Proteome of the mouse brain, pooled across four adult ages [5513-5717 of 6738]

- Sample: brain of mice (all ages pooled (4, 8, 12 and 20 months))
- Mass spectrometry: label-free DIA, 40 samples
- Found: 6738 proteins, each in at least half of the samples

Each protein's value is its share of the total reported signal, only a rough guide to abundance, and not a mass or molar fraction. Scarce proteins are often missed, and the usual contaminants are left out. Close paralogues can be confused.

Srd5a3 (Polyprenal reductase): 4.5 ppm; Aoc3 (Amine oxidase [copper-containing] 3): 4.5 ppm; Calca (Calcitonin): 4.5 ppm, seen in 39 of 40; Dr1 (Protein Dr1): 4.5 ppm; Rbm15 (RNA-binding protein 15): 4.4 ppm; Asah2 (Neutral ceramidase): 4.4 ppm; Mkln1 (Muskelin): 4.4 ppm; Ciao2b (Cytosolic iron-sulfur assembly component 2B): 4.4 ppm; Ntaq1 (Protein N-terminal glutamine amidohydrolase): 4.4 ppm; Kdm6a (Lysine-specific demethylase 6A): 4.4 ppm.
Acad11 (Acyl-CoA dehydrogenase family member 11): 4.4 ppm; Map4k5 (Mitogen-activated protein kinase kinase kinase kinase 5): 4.4 ppm; Kank4 (KN motif and ankyrin repeat domain-containing protein 4): 4.4 ppm; Trip11 (Thyroid hormone receptor interactor 11): 4.4 ppm; Vwa5b2 (von Willebrand factor A domain-containing protein 5B2): 4.4 ppm, seen in 37 of 40; Gemin5 (Gem-associated protein 5): 4.4 ppm; Chdh (Choline dehydrogenase, mitochondrial): 4.4 ppm, seen in 38 of 40; Tns2 (Tensin-2): 4.4 ppm; Frmd5 (FERM domain-containing protein 5): 4.4 ppm; Ranbp10 (Ran-binding protein 10): 4.4 ppm.
Shisa8 (Protein shisa-8): 4.4 ppm, seen in 30 of 40; Ndufaf6 (NADH dehydrogenase (ubiquinone) complex I, assembly factor 6): 4.3 ppm; Kcnh7 (Voltage-gated inwardly rectifying potassium channel KCNH7): 4.3 ppm; Dusp23 (Dual specificity protein phosphatase 23): 4.3 ppm; Megf10 (Multiple epidermal growth factor-like domains protein 10): 4.3 ppm; Prpf3 (U4/U6 small nuclear ribonucleoprotein Prp3): 4.3 ppm, seen in 37 of 40; Ifit3 (Interferon-induced protein with tetratricopeptide repeats 3): 4.3 ppm; Cul9 (Cullin-9): 4.3 ppm; Sec22a (Vesicle-trafficking protein SEC22a): 4.3 ppm, seen in 39 of 40; Cntn6 (Contactin-6): 4.3 ppm.
Sytl2 (Synaptotagmin-like protein 2): 4.3 ppm; Unc5b (Netrin receptor UNC5B): 4.3 ppm; 8030462N17Rik (RIKEN cDNA 8030462N17 gene): 4.3 ppm; Hycc1 (Hyccin): 4.3 ppm; Phactr3 (Phosphatase and actin regulator 3): 4.3 ppm, seen in 39 of 40; Ppp1r3g (Protein phosphatase 1 regulatory subunit 3G): 4.3 ppm; Lmf1 (Lipase maturation factor 1): 4.3 ppm; Rfc2 (Replication factor C subunit 2): 4.3 ppm; Ptprk (Receptor-type tyrosine-protein phosphatase kappa): 4.3 ppm; Znf346 (Zinc finger protein 346): 4.3 ppm.
Taok3 (Serine/threonine-protein kinase TAO3): 4.3 ppm; Depdc5 (GATOR1 complex protein DEPDC5): 4.3 ppm; Ipo13 (Importin-13): 4.3 ppm; Wsb2 (WD repeat and SOCS box-containing protein 2): 4.3 ppm; Prcp (Lysosomal Pro-X carboxypeptidase): 4.3 ppm, seen in 39 of 40; Yod1 (Ubiquitin thioesterase OTU1): 4.2 ppm; Nrp1 (Neuropilin-1): 4.2 ppm; Snx13 (Sorting nexin-13): 4.2 ppm; Rbms1 (RNA-binding motif, single-stranded-interacting protein 1): 4.2 ppm; Pde1c (Dual specificity calcium/calmodulin-dependent 3',5'-cyclic nucleotide phosphodiesterase 1C): 4.2 ppm.
Dph2 (2-(3-amino-3-carboxypropyl)histidine synthase subunit 2): 4.2 ppm; Ikbkb (Inhibitor of nuclear factor kappa-B kinase subunit beta): 4.2 ppm; Epg5 (Ectopic P granules protein 5 homolog): 4.2 ppm; Kxd1 (KxDL motif-containing protein 1): 4.2 ppm; Pank1 (Pantothenate kinase 1): 4.2 ppm; Lgals3bp (Galectin-3-binding protein): 4.2 ppm; Ctu1 (Cytoplasmic tRNA 2-thiolation protein 1): 4.2 ppm; Rcbtb1 (RCC1 and BTB domain-containing protein 1): 4.2 ppm, seen in 38 of 40; Alk (ALK tyrosine kinase receptor): 4.2 ppm, seen in 35 of 40; Fbln5 (Fibulin-5): 4.2 ppm.
Mtm1 (Myotubularin): 4.2 ppm; Sorcs1 (VPS10 domain-containing receptor SorCS1): 4.2 ppm; Dnajc28 (DnaJ homolog subfamily C member 28): 4.2 ppm, seen in 39 of 40; Nhlrc3 (NHL repeat-containing protein 3): 4.2 ppm; Naa16 (N-alpha-acetyltransferase 16, NatA auxiliary subunit): 4.2 ppm, seen in 39 of 40; Hacl1 (2-hydroxyacyl-CoA lyase 1): 4.2 ppm; Cc2d1b (Coiled-coil and C2 domain-containing protein 1B): 4.2 ppm; Zmat4 (Zinc finger matrin-type protein 4): 4.2 ppm; Ankle2 (Ankyrin repeat and LEM domain-containing protein 2): 4.2 ppm; Anapc2 (Anaphase-promoting complex subunit 2): 4.2 ppm.
Tgoln1/Tgoln2 (Trans-Golgi network integral membrane protein 1): 4.2 ppm; Il6st (Interleukin-6 receptor subunit beta): 4.2 ppm; Kif21b (Kinesin-like protein KIF21B): 4.2 ppm; Nubp1 (Cytosolic Fe-S cluster assembly factor NUBP1): 4.2 ppm; Custos (Protein CUSTOS): 4.2 ppm; Os9 (Protein OS-9): 4.2 ppm; Trmt1 (tRNA (guanine(26)-N(2))-dimethyltransferase): 4.2 ppm; Ears2 (Nondiscriminating glutamyl-tRNA synthetase EARS2, mitochondrial): 4.2 ppm; P4htm (Transmembrane prolyl 4-hydroxylase): 4.1 ppm; Unc80 (Protein unc-80 homolog): 4.1 ppm.
Lrrn1 (Leucine-rich repeat neuronal protein 1): 4.1 ppm; Scamp2 (Secretory carrier-associated membrane protein 2): 4.1 ppm; Lrrc49 (Leucine-rich repeat-containing protein 49): 4.1 ppm, seen in 38 of 40; Tktl2 (Transketolase-like protein 2): 4.1 ppm, seen in 39 of 40; Bop1 (Ribosome biogenesis protein BOP1): 4.1 ppm; Ulk1 (Serine/threonine-protein kinase ULK1): 4.1 ppm; Ppp1r8 (Nuclear inhibitor of protein phosphatase 1): 4.1 ppm; Dync2i2 (Cytoplasmic dynein 2 intermediate chain 2): 4.1 ppm; Sumo3 (Small ubiquitin-related modifier 3): 4.1 ppm; Xdh (Xanthine dehydrogenase/oxidase): 4.1 ppm.
Exosc1 (Exosome complex component CSL4): 4.1 ppm; Inpp4b (Type II inositol 3,4-bisphosphate 4-phosphatase): 4.1 ppm; Bbs1 (BBSome complex member BBS1): 4.1 ppm; Mettl13 (eEF1A lysine and N-terminal methyltransferase): 4.1 ppm; Scaper (S phase cyclin A-associated protein in the ER): 4.1 ppm; Cpne8 (Copine-8): 4.1 ppm; Dbr1 (Lariat debranching enzyme): 4.1 ppm; Usp35 (Ubiquitin-specific peptidase 35): 4.1 ppm; Rictor (Rapamycin-insensitive companion of mTOR): 4.1 ppm; Plekha7 (Pleckstrin homology domain-containing family A member 7): 4.1 ppm.
Ppp1r37 (Protein phosphatase 1 regulatory subunit 37): 4.1 ppm; Prelp (Prolargin): 4.1 ppm; Abca3 (Phospholipid-transporting ATPase ABCA3): 4.1 ppm; Osbpl3 (Oxysterol-binding protein-related protein 3): 4.1 ppm; Rpgr (X-linked retinitis pigmentosa GTPase regulator): 4.1 ppm, seen in 38 of 40; Hmbs (Porphobilinogen deaminase): 4.1 ppm; Zc3h14 (Zinc finger CCCH domain-containing protein 14): 4.1 ppm; Tmem63a (Mechanosensitive cation channel TMEM63A): 4.1 ppm; Nudt8 (Mitochondrial coenzyme A diphosphatase NUDT8): 4.1 ppm; Entpd5 (Ectonucleoside triphosphate diphosphohydrolase 5): 4.1 ppm.
Tulp3 (Tubby-related protein 3): 4.1 ppm; Use1 (Vesicle transport protein USE1): 4 ppm; Klhl3 (Kelch-like protein 3): 4 ppm, seen in 36 of 40; Map3k13 (Mitogen-activated protein kinase kinase kinase 13): 4 ppm; Fam20b (Glycosaminoglycan xylosylkinase): 4 ppm; Cpsf2 (Cleavage and polyadenylation specificity factor subunit 2): 4 ppm; Osbpl7 (Oxysterol-binding protein): 4 ppm; Far1 (Fatty acyl-CoA reductase 1): 4 ppm; Nub1 (NEDD8 ultimate buster 1): 4 ppm; C1qtnf5 (Complement C1q tumor necrosis factor-related protein 5): 4 ppm, seen in 32 of 40.
Tmem147 (BOS complex subunit TMEM147): 4 ppm, seen in 38 of 40; Cradd (Death domain-containing protein CRADD): 4 ppm; Mtpap (Poly(A) RNA polymerase, mitochondrial): 4 ppm; Drd1 (D(1A) dopamine receptor): 4 ppm, seen in 35 of 40; Il18 (Interleukin-18): 4 ppm, seen in 39 of 40; Ebag9 (Receptor-binding cancer antigen expressed on SiSo cells): 4 ppm; Dnajc30 (DnaJ homolog subfamily C member 30, mitochondrial): 4 ppm; Matn4 (Matrilin-4): 4 ppm; Exosc10 (Exosome complex component 10): 4 ppm; Nasp (Nuclear autoantigenic sperm protein): 4 ppm.
Golga5 (Golgin subfamily A member 5): 4 ppm; Garem1 (GRB2-associated and regulator of MAPK protein): 4 ppm; Npdc1 (Neural proliferation differentiation and control protein 1): 4 ppm; Aif1 (Allograft inflammatory factor 1): 4 ppm, seen in 38 of 40; Dgat1 (Diacylglycerol O-acyltransferase 1): 4 ppm; Ptgs1 (Prostaglandin G/H synthase 1): 3.9 ppm; Arap2 (Arf-GAP with Rho-GAP domain, ANK repeat and PH domain-containing protein 2): 3.9 ppm; N4bp1 (NEDD4-binding protein 1): 3.9 ppm; Abcc4 (ATP-binding cassette sub-family C member 4): 3.9 ppm; Wwp2 (NEDD4-like E3 ubiquitin-protein ligase WWP2): 3.9 ppm.
Il33 (Interleukin-33): 3.9 ppm; Gtf3c1 (General transcription factor 3C polypeptide 1): 3.9 ppm; Mpp7 (MAGUK p55 subfamily member 7): 3.9 ppm; Rnf121 (E3 ubiquitin ligase Rnf121): 3.9 ppm; Fgf13 (Fibroblast growth factor 13): 3.9 ppm; Rbck1 (RanBP-type and C3HC4-type zinc finger-containing protein 1): 3.9 ppm; Ppp4r3a (Serine/threonine-protein phosphatase 4 regulatory subunit 3A): 3.9 ppm; Plpp1 (Phospholipid phosphatase 1): 3.9 ppm; Cog3 (Conserved oligomeric Golgi complex subunit 3): 3.9 ppm; Abca7 (ATP-binding cassette sub-family A member 7): 3.9 ppm.
Kcnj16 (Inward rectifier potassium channel 16): 3.9 ppm; Shf (SH2 domain-containing adapter protein F): 3.9 ppm; Epha5 (Ephrin type-A receptor 5): 3.9 ppm; Spry3 (Protein sprouty homolog 3): 3.9 ppm, seen in 38 of 40; Nop2 (28S rRNA (cytosine-C(5))-methyltransferase): 3.9 ppm; Tor2a (Torsin-2A): 3.9 ppm; Tfip11 (Tuftelin-interacting protein 11): 3.9 ppm; Gdap2 (Ganglioside-induced differentiation-associated protein 2): 3.9 ppm; Atp6v0a2 (V-type proton ATPase 116 kDa subunit a 2): 3.9 ppm, seen in 36 of 40; Thap11 (THAP domain-containing protein 11): 3.9 ppm, seen in 33 of 40.
Ptpn3 (Tyrosine-protein phosphatase non-receptor type 3): 3.9 ppm; Ppp1r10 (Serine/threonine-protein phosphatase 1 regulatory subunit 10): 3.9 ppm; Tex10 (Testis-expressed protein 10): 3.9 ppm, seen in 34 of 40; Nelfe (Negative elongation factor E): 3.9 ppm; Synm (Synemin): 3.9 ppm; Gla (Alpha-galactosidase A): 3.9 ppm; Csmd3 (CUB and sushi domain-containing protein 3): 3.9 ppm; Atp23 (Mitochondrial inner membrane protease ATP23): 3.9 ppm; Erbb4 (Receptor tyrosine-protein kinase erbB-4): 3.9 ppm; Disp2 (Protein dispatched homolog 2): 3.8 ppm.
Rgma (Repulsive guidance molecule A): 3.8 ppm; Casq2 (Calsequestrin-2): 3.8 ppm; Eef1akmt2 (EEF1A lysine methyltransferase 2): 3.8 ppm; Shpk (Sedoheptulokinase): 3.8 ppm; Golga1 (Golgin subfamily A member 1): 3.8 ppm; Amz2 (Archaemetzincin-2): 3.8 ppm; Manba (Beta-mannosidase): 3.8 ppm; Ajap1 (Adherens junction-associated protein 1): 3.8 ppm; Plek (Pleckstrin): 3.8 ppm; Timm17a (Mitochondrial import inner membrane translocase subunit Tim17-A): 3.8 ppm.
Srxn1 (Sulfiredoxin-1): 3.8 ppm, seen in 39 of 40; Tmem259 (Membralin): 3.8 ppm; Aftph (Aftiphilin): 3.8 ppm; Snx25 (Sorting nexin-25): 3.8 ppm; Trafd1 (TRAF-type zinc finger domain-containing protein 1): 3.8 ppm; Optn (Optineurin): 3.8 ppm; Thbs4 (Thrombospondin-4): 3.8 ppm, seen in 38 of 40; Coil (Coilin): 3.8 ppm; Brd3 (Bromodomain-containing protein 3): 3.8 ppm; Isoc2b (Isochorismatase domain-containing protein 2B): 3.8 ppm.
Pdcl (Phosducin-like protein): 3.8 ppm; Gpn1 (GPN-loop GTPase 1): 3.8 ppm, seen in 39 of 40; Zswim8 (Zinc finger SWIM domain-containing protein 8): 3.8 ppm; Snx14 (Sorting nexin-14): 3.8 ppm; Frs3 (Fibroblast growth factor receptor substrate 3): 3.8 ppm; Las1l (Ribosomal biogenesis protein LAS1L): 3.8 ppm; Tdrd7 (Tudor domain-containing protein 7): 3.8 ppm; Zpr1 (Zinc finger protein ZPR1): 3.8 ppm; Taf15 (TAF15 RNA polymerase II, TATA box binding protein (TBP)-associated factor): 3.8 ppm; Ascc1 (Activating signal cointegrator 1 complex subunit 1): 3.8 ppm, seen in 34 of 40.
Cdh19 (Cadherin 19, type 2): 3.8 ppm, seen in 39 of 40; Thoc1 (THO complex subunit 1): 3.8 ppm; Cog6 (Conserved oligomeric Golgi complex subunit 6): 3.8 ppm; Kcnt1 (Potassium channel subfamily T member 1): 3.7 ppm; Abhd5 (1-acylglycerol-3-phosphate O-acyltransferase ABHD5): 3.7 ppm.